== rpsG, Small ribosomal subunit protein uS7 in Enterococcus faecalis [Q839H0] ==

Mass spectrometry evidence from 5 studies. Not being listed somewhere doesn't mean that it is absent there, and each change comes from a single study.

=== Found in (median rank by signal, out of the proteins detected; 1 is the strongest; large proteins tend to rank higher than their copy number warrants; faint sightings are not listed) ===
- cultured cells	no. 46 of 1700 (3 studies, 23 to 360)
- biofilm (Proteus mirabilis with Enterococcus faecalis)	no. 140 of 5000 (1 study)

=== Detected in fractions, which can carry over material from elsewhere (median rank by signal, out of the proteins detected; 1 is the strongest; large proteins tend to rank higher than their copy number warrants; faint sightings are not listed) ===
- cultured cells, soluble fraction	no. 21 of 1500 (1 study)